BORCS5 BLOC-1-related complex subunit 5, Sus scrofa

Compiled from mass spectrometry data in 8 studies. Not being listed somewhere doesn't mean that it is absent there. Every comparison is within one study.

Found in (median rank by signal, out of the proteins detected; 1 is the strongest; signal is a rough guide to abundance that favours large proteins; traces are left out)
• pancreas — #2900 of 6900 (1 study)
• longissimus dorsi muscle — #2900 of 5100 (1 study)
• pancreatic ductal organoids — #3800 of 8300 (1 study)
• cerebral cortex — #2800 of 4600 (1 study)
• lung — #3300 of 6100 (1 study)
• caudate nucleus — #3100 of 5100 (1 study)
• lung — #2900 of 4600 (1 study)
• endometrium — #3500 of 5100 (1 study)

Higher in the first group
• backfat of Ningxiang barrow pigs | 240 days vs 60 days of age | 1.3× (n=3)

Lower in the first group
• longissimus dorsi muscle of small-body Lijiang pigs | 6 months vs 0 months old, small-body Lijiang pigs | 1.7× (n=3)